## ANAPC1 (Anaphase promoting complex subunit 1) in Gallus gallus

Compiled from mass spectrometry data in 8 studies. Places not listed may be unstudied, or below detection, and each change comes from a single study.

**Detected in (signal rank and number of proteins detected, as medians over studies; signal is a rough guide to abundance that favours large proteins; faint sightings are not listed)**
- chondrogenic micromass culture	#1800 of 5900 (1 study)
- DT40 cells	#2000 of 5100 (2 studies, 1400 to 2600)
- bursa of Fabricius (Gallus gallus with Reticuloendotheliosis virus)	#2200 of 5600 (1 study)
- liver	#3500 of 5300 (1 study)
- midbrain	#3700 of 5800 (1 study)
- brain	#3900 of 6300 (1 study)

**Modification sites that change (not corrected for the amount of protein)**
- S359 phosphorylation (E1C2U7): 4 h incubation at 37.8 °C vs diapause — chicken embryos (blastoderm) — 1.9× lower (n=3)